== XP_017283780.1 – elongation factor 1-gamma, Kryptolebias marmoratus ==

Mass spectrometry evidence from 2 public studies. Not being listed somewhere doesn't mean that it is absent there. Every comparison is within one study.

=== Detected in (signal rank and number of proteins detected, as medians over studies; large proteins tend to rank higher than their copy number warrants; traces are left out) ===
  liver  rank 92 of 800 (1 study)
  gonad  rank 240 of 370 (1 study)
  brain  rank 400 of 810 (1 study)
  forebrain  rank 640 of 1200 (1 study)